**60S ribosomal protein L13 (Os03g0576700), Oryza sativa [A3AJT4]**

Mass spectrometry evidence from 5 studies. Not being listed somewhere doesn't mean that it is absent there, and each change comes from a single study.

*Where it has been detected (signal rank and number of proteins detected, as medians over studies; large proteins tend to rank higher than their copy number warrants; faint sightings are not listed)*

seed: no. 97 of 6000 (1 study)
cultured cells: no. 160 of 1900 (1 study)
seedling: no. 430 of 4200 (1 study)
leaf: no. 850 of 7700 (2 studies, 760 to 930)

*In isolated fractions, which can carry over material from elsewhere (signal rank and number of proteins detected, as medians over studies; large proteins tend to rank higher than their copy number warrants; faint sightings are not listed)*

mature grain, starch granules: no. 93 of 1200 (1 study)

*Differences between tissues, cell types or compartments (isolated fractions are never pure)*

seed vs leaf [Oryza sativa]: 12x higher (n=3)